# Protein content of human HaCaT keratinocytes exposed to medium conditioned by unirradiated primary keratinocytes (1 to 409 of 1638)

HaCaT cells, an immortalized non-malignant human keratinocyte line, received medium conditioned by unirradiated primary epidermal keratinocytes on the first, third and fifth days of a 7-day period. They were washed and lysed whole on the seventh day. These cells serve as the control for a test of paracrine effects from UVA-irradiated keratinocytes.

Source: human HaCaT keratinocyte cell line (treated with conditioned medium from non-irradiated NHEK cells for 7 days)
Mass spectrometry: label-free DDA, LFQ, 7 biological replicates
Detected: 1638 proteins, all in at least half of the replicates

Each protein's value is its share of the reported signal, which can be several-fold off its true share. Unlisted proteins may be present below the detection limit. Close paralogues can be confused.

1. ACTG1 — 5.7%
2. H2BC9/H2BC15/H2BC4/… — 3.7%
3. H4C1 — 2.6%
4. EEF1A1/EEF1A1P5 — 2.4%
5. ACTC1/ACTA1/ACTA2/… — 2.2%
6. GAPDH — 2.1%
7. CFL1 — 1.7%
8. ANXA2/ANXA2P2 — 1.6%
9. H2AC18/H2AC11/H2AC14/… — 1.6%
10. TUBB4B — 1.4%
11. PPIA — 1.3%
12. PKM — 1%
13. HSPA8 — 0.97%
14. ENO1 — 0.9%
15. S100A11 — 0.84%
16. H3C15 — 0.79%
17. HSP90AB1 — 0.74%
18. TMSB4X — 0.72%
19. ANXA1 — 0.71%
20. SFN — 0.69%
21. TUBA1B — 0.64%
22. KRT14 — 0.6%
23. PFN1 — 0.56%
24. KRT6A/KRT6C — 0.54%
25. KRT5 — 0.51%
26. KRT8 — 0.49%
27. TPI1 — 0.47%
28. KRT7 — 0.46%
29. GSTP1 — 0.45%
30. SET/SETSIP — 0.45%
31. NPM1 — 0.44%
32. PTMA — 0.44%, found in 6 of 7
33. ALDOA — 0.43%
34. HSPD1 — 0.41%
35. HNRNPA2B1 — 0.39%
36. PDIA3 — 0.38%
37. HNRNPA1/HNRNPA1L2 — 0.37%
38. RPLP1 — 0.37%
39. NCL — 0.37%
40. NME2/NME2P1 — 0.35%
41. RPLP2 — 0.35%
42. TMSB10 — 0.34%
43. YWHAZ — 0.34%
44. LMNA — 0.33%
45. RPSA — 0.33%
46. KRT19 — 0.32%
47. S100A2 — 0.32%
48. TUBB — 0.32%
49. HSPA5 — 0.31%
50. EEF2 — 0.31%
51. CALM3/CALM2/CALM1 — 0.31%
52. EIF4A1 — 0.31%
53. SERPINB5 — 0.3%
54. LDHA — 0.3%
55. KRT17 — 0.29%
56. TPM4 — 0.28%
57. FSCN1 — 0.28%
58. HSPA1A/HSPA1B — 0.28%
59. YWHAE — 0.27%
60. EEF1D — 0.27%
61. TPT1 — 0.27%
62. HSPB1 — 0.27%
63. HSP90AA1 — 0.26%
64. PRDX1 — 0.26%
65. TXN — 0.25%
66. HSPE1 — 0.25%
67. TUBB8 — 0.25%
68. CSE1L — 0.25%
69. EEF1G — 0.24%
70. KRT18 — 0.24%
71. YBX1 — 0.23%
72. TUBB2B — 0.22%
73. PGK1 — 0.22%
74. TAGLN2 — 0.21%
75. RNF213 — 0.21%, found in 6 of 7
76. HNRNPU — 0.21%
77. MYL6 — 0.2%
78. H2BC3/H2BC21/H2BC17/… — 0.2%
79. RPS27A/UBC/UBB/… — 0.2%
80. MDH2 — 0.2%
81. HNRNPK — 0.2%
82. EIF5A/EIF5AL1 — 0.2%
83. HNRNPC/HNRNPCL1/HNRNPCL3/… — 0.18%
84. ATP5F1A — 0.18%
85. ATP5F1B — 0.18%
86. RPL10 — 0.18%
87. H1-4 — 0.18%
88. RPS7 — 0.18%
89. RPS8 — 0.18%
90. RPL22 — 0.18%
91. YWHAB — 0.18%
92. RPL6 — 0.18%
93. RPL23A — 0.18%
94. S100A10 — 0.17%
95. MIF — 0.16%
96. HMGB1 — 0.16%
97. HNRNPD — 0.16%
98. HSP90AB2P — 0.16%
99. RACK1 — 0.16%
100. KRT13 — 0.16%
101. HNRNPF — 0.16%
102. FLNB — 0.15%
103. RPS17 — 0.15%
104. SERPINH1 — 0.15%
105. RPL29 — 0.15%
106. RPL3 — 0.15%
107. RPL7 — 0.15%
108. PCNA — 0.14%
109. RPS12 — 0.14%
110. RPL21 — 0.14%
111. RAN — 0.14%
112. EIF1/EIF1B — 0.14%
113. RPL7A — 0.14%
114. AHNAK — 0.13%
115. PPIB — 0.13%
116. SOD1 — 0.13%
117. PSMA5 — 0.13%
118. TKT — 0.13%
119. YBX3 — 0.13%
120. PDLIM1 — 0.13%
121. AHCY — 0.13%
122. SERPINB2 — 0.13%
123. RPL27 — 0.13%
124. SFPQ — 0.13%
125. CALR — 0.13%
126. SRSF3 — 0.13%
127. PA2G4 — 0.13%
128. EZR — 0.13%
129. CKMT1A — 0.13%
130. PGAM1 — 0.12%
131. MSN — 0.12%
132. NACA — 0.12%
133. PCBP1 — 0.12%
134. MYH9 — 0.12%
135. EEF1B2 — 0.12%
136. RPS10 — 0.12%
137. RPS21 — 0.12%
138. RPL8 — 0.12%
139. RPL27A — 0.12%
140. HNRNPH1 — 0.12%
141. RPS28 — 0.12%
142. HMGA1 — 0.12%
143. CCT2 — 0.12%
144. RPS3A — 0.12%
145. RPL5 — 0.12%
146. CLIC1 — 0.12%
147. ANP32B — 0.12%
148. PSMB6 — 0.11%
149. TPM3 — 0.11%
150. FKBP1A — 0.11%
151. PPA1 — 0.11%
152. ALDOC — 0.11%
153. RPL4 — 0.11%
154. RPL32 — 0.11%
155. JPT1 — 0.11%
156. H2AC6/H2AC25/H2AC4 — 0.11%, found in 6 of 7
157. RPL13 — 0.11%
158. HDGF — 0.11%
159. RPS11 — 0.11%
160. RPL15 — 0.1%
161. HNRNPM — 0.1%
162. ALDH1A3 — 0.1%
163. ANP32A — 0.1%
164. PABPC1 — 0.1%
165. RANBP1 — 0.1%
166. ACTN4 — 0.1%
167. EIF6 — 0.1%
168. RPL13A — 0.1%
169. LASP1 — 0.1%
170. RPS15 — 0.1%
171. PRDX5 — 0.1%
172. MRPL13 — 0.1%
173. TUBA1C — 0.1%
174. YWHAQ — 0.1%
175. NAP1L1 — 0.099%
176. RPL38 — 0.099%
177. PSMA2 — 0.098%
178. VCP — 0.098%
179. EIF4H — 0.098%
180. RPL18 — 0.098%
181. PCBP2 — 0.096%
182. RPL31 — 0.096%
183. VDAC1 — 0.096%
184. PEBP1 — 0.095%
185. HSP90B1 — 0.095%
186. RPL19 — 0.094%
187. RPS2 — 0.092%
188. YWHAG — 0.092%
189. RPS26/RPS26P11 — 0.092%
190. CAVIN1 — 0.092%
191. NONO — 0.091%
192. CCT6A — 0.091%
193. PRDX6 — 0.091%
194. RPL11 — 0.09%
195. RPS6 — 0.09%
196. TUFM — 0.09%
197. MATR3 — 0.09%
198. RPL36 — 0.09%
199. RPL24 — 0.089%
200. VDAC2 — 0.088%
201. BTF3 — 0.088%
202. FLNA — 0.088%
203. JUP — 0.087%
204. RPL12 — 0.087%
205. S100A6 — 0.087%, found in 6 of 7
206. RPS23 — 0.087%
207. SERBP1 — 0.086%
208. PSMA1 — 0.086%
209. CAP1 — 0.086%
210. TBCA — 0.085%
211. RPS20 — 0.085%
212. CBX3 — 0.085%
213. PARK7 — 0.084%
214. PTBP1 — 0.084%
215. RPL34 — 0.084%
216. DUT — 0.084%
217. CCT7 — 0.084%
218. STIP1 — 0.083%
219. SH3BGRL3 — 0.082%, found in 6 of 7
220. P4HB — 0.081%
221. SUMO2/SUMO3/SUMO4 — 0.081%, found in 6 of 7
222. CCT3 — 0.08%
223. CCT5 — 0.08%
224. DDX39B — 0.079%
225. HNRNPA3 — 0.079%
226. RPS19 — 0.079%
227. RPS18 — 0.078%
228. HINT1 — 0.078%
229. RPL14 — 0.077%
230. RPS3 — 0.077%
231. ANXA5 — 0.077%
232. FUS — 0.077%
233. SYNCRIP — 0.077%
234. CAV1 — 0.076%, found in 6 of 7
235. RPS4X — 0.075%
236. RPS14 — 0.075%
237. RPS24 — 0.075%
238. UBA1 — 0.074%
239. GPI — 0.074%
240. HSPA9 — 0.074%
241. CCT8 — 0.073%
242. COX5A — 0.073%
243. PSMA6 — 0.073%
244. PSMA7 — 0.073%
245. RPL23 — 0.072%
246. COTL1 — 0.072%
247. PSMB7 — 0.072%, found in 6 of 7
248. KRT1 — 0.072%
249. GOT2 — 0.072%
250. DSTN — 0.072%
251. ANXA8 — 0.072%
252. RPL35 — 0.072%
253. SLC25A5 — 0.072%
254. NSFL1C — 0.072%
255. GDI2 — 0.071%
256. XRCC5 — 0.071%
257. ADIRF — 0.071%
258. H2AX/H2AC1 — 0.071%
259. RPS5 — 0.071%
260. XRCC6 — 0.071%
261. RPS27 — 0.07%
262. TALDO1 — 0.07%
263. RPL30 — 0.07%
264. NAMPT — 0.07%
265. RPL9 — 0.07%
266. SRSF7 — 0.07%
267. TRIM29 — 0.07%
268. TXNDC17 — 0.069%
269. CACYBP — 0.069%
270. C1QBP — 0.068%
271. SLC3A2 — 0.067%
272. ARHGDIA — 0.067%
273. FAU — 0.067%
274. RPLP0/RPLP0P6 — 0.067%
275. RPS25 — 0.067%
276. BANF1 — 0.066%
277. CAPNS1 — 0.066%
278. SNRPD3 — 0.066%
279. HNRNPL — 0.066%
280. B2M — 0.066%
281. CCT4 — 0.064%
282. TACSTD2 — 0.064%
283. RPL17 — 0.064%
284. EIF4B — 0.063%
285. RPL10A — 0.063%
286. ERP44 — 0.062%
287. SLC25A6/SLC25A4 — 0.061%
288. SNRPD1 — 0.061%
289. RPL28 — 0.06%
290. PHB1 — 0.06%
291. LDHB — 0.06%
292. KPNB1 — 0.06%
293. ASS1 — 0.059%
294. MYL12A/MYL12B/MYL9 — 0.059%
295. CD44 — 0.059%
296. EIF2S1 — 0.059%
297. ERH — 0.059%
298. PSMA4 — 0.058%
299. KRT15 — 0.058%
300. CSNK2B — 0.058%
301. H1-2 — 0.058%
302. DYNLL1 — 0.058%
303. LGALS1 — 0.058%
304. PTGES3 — 0.057%
305. PLS3 — 0.057%
306. RPS16 — 0.057%
307. DDX5 — 0.056%
308. HSPH1 — 0.056%
309. RBMX/RBMXL1 — 0.056%
310. SNU13 — 0.055%
311. H1-5 — 0.055%
312. PDIA6 — 0.055%
313. CAPRIN1 — 0.054%
314. TCP1 — 0.054%
315. TPD52L2 — 0.054%
316. FH — 0.054%
317. NME1 — 0.053%
318. SUB1 — 0.053%
319. FUBP1 — 0.053%
320. ST13/ST13P5 — 0.053%
321. COX4I1 — 0.053%
322. SRSF2 — 0.053%
323. EIF2S3/EIF2S3B — 0.053%
324. RAD23B — 0.053%
325. PSMB1 — 0.053%
326. TUBA4A — 0.053%
327. RPS9 — 0.052%
328. GLRX3 — 0.052%
329. PSME2 — 0.052%
330. G3BP1 — 0.052%
331. RPL18A — 0.052%
332. RBM3 — 0.051%
333. PRPF19 — 0.051%
334. CLTC — 0.05%
335. YWHAH — 0.05%
336. FASN — 0.05%
337. NAP1L4 — 0.05%
338. ACTN1 — 0.05%
339. PRKCSH — 0.05%
340. PRDX2 — 0.049%
341. TRIM28 — 0.049%
342. GANAB — 0.049%
343. RNH1 — 0.048%
344. MARCKS — 0.048%
345. PLEC — 0.048%
346. RBBP7 — 0.048%
347. PPP2R1A — 0.048%
348. HNRNPR — 0.048%
349. PHGDH — 0.048%
350. GLUD1/GLUD2 — 0.048%
351. SSB — 0.048%
352. RPL37A — 0.048%
353. SRSF1 — 0.048%
354. MAPRE1 — 0.048%
355. PHB2 — 0.047%
356. KHDRBS1 — 0.047%
357. PSME1 — 0.047%
358. PSMA3 — 0.047%
359. ATIC — 0.047%
360. SND1 — 0.047%
361. HSPA4 — 0.047%
362. IPO5 — 0.047%
363. PSAT1 — 0.046%
364. RPS13 — 0.046%
365. ARF1/ARF3 — 0.046%
366. SRSF6 — 0.046%
367. CAPZA1 — 0.046%
368. ESD — 0.046%
369. CTNND1 — 0.046%
370. CTTN — 0.046%
371. IL18 — 0.045%
372. HNRNPAB — 0.045%
373. EPPK1 — 0.045%
374. WARS1 — 0.045%
375. SERPINB1 — 0.045%
376. TUBB6 — 0.045%, found in 6 of 7
377. CRIP1 — 0.045%
378. EDF1 — 0.045%
379. RPS15A — 0.045%
380. ATP5PO — 0.045%
381. RPL26 — 0.044%
382. S100A16 — 0.044%
383. SLC7A5 — 0.044%, found in 6 of 7
384. RPL35A — 0.044%
385. GMPS — 0.044%
386. PLIN3 — 0.044%
387. AHSA1 — 0.043%
388. VCL — 0.043%
389. CSRP1 — 0.043%
390. HNRNPDL — 0.043%
391. DHX9 — 0.042%
392. RUVBL1 — 0.042%
393. CS — 0.042%
394. SNRPD2 — 0.042%
395. DDX3X/DDX3Y — 0.041%
396. PPP1R14B — 0.041%
397. PSMD2 — 0.041%
398. CDV3 — 0.041%
399. EIF3I — 0.041%
400. APRT — 0.041%
401. CTSD — 0.041%
402. EIF3A — 0.041%
403. S100A14 — 0.041%
404. ITGA6 — 0.041%
405. CDC37 — 0.041%
406. NIBAN2 — 0.041%
407. WDR1 — 0.04%
408. EWSR1 — 0.04%
409. PSMB5 — 0.04%

Actin, histones, elongation factor 1-alpha and glycolytic enzymes are most abundant. The keratins KRT14, KRT5, KRT6A, KRT8 and KRT7 are also prominent.